# TGGT1_290290 – ubiquitin-activating enzyme E1 family protein in Toxoplasma gondii

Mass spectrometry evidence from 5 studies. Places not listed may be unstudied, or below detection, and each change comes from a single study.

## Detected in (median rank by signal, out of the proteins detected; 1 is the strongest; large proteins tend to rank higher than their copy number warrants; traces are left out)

- tachyzoites  #140 of 4400 (3 studies, 40 to 210)
- cultured cells  #170 of 2600 (1 study)

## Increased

- Toxoplasma gondii infection vs uninfected — cultured human cells — quantified only in infected (n=6)